Title: FBA15 Fructose-bisphosphate aldolase, Triticum aestivum [A0A1D5WIS4]

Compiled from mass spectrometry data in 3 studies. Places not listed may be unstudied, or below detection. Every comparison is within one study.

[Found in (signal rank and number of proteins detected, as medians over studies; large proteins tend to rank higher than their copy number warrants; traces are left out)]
- root  #5 of 6100 (1 study)
- wheat flour  #82 of 1900 (1 study)
- sourdough (microbial community with Triticum aestivum)  #150 of 2500 (1 study)
- leaf  #1200 of 4100 (1 study)